== Mus musculus Dcaf12 – DDB1- and CUL4-associated factor 12 ==

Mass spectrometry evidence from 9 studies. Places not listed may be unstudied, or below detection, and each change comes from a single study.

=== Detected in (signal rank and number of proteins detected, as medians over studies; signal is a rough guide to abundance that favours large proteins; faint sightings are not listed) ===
reticulocytes [rank 860 of 2500 (1 study)]
spinal cord stem cell cultures [rank 1500 of 7700 (1 study)]
hepatoma cells [rank 3200 of 8600 (1 study)]
MutuDC cells [rank 3800 of 6400 (1 study)]
Hepa 1-6 cells [rank 4800 of 7800 (1 study)]
embryonic fibroblasts [rank 5400 of 7700 (1 study)]

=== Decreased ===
TLR9 ligand added vs none, in wild-type B cells stimulated with anti-IgM and anti-CD40 [splenic CD23+ B cells from mice, purified and stimulated in vitro]: 1.5x (n=4)
TLR9 ligand added vs none, in Rock1 knockout B cells stimulated with anti-IgM and anti-CD40 [splenic CD23+ B cells from mice, purified and stimulated in vitro]: 1.6x (n=4)
adenine-induced chronic kidney disease vs control diet, both vehicle-treated [tibial bone marrow of adult male C57BL/6JCrl mice]: 1.6x (n=5)
CpG vs mock [MutuDC dendritic cell line from mouse]: 6x (n=3)
bafilomycin A1 vs mock [MutuDC dendritic cell line from mouse]: 1.9x (n=3)
Ypel5 conditional knockout vs wild type [sorted blood reticulocytes of mice]: 1.4x (n=3)
Ube2h conditional knockout (Vav1-Cre) vs wild type [sorted blood reticulocytes of mice]: 1.9x (n=3)
Maea conditional knockout (Vav1-Cre) vs wild type [sorted blood reticulocytes of mice]: 2.1x (n=2)
round spermatids vs late diplotene spermatocytes [sorted male germ cells from mouse testis]: 3x (n=3)